**Insulin-like growth factor 2 mRNA-binding protein 1 (igf2bp1) in Danio rerio [Q08CK7]**

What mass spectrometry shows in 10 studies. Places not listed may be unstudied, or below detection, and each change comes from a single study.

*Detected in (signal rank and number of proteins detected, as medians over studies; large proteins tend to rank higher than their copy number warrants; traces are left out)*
* larval trunk [rank 270 of 5700 (1 study)]
* endothelial cells [rank 180 of 2000 (1 study)]
* embryo [rank 270 of 1500 (3 studies, 120 to 370)]
* larva [rank 240 of 1100 (2 studies, 55 to 420)]
* liver [rank 1400 of 5200 (1 study)]
* retina [rank 770 of 1300 (1 study)]
* ventricle [rank 3500 of 5000 (1 study)]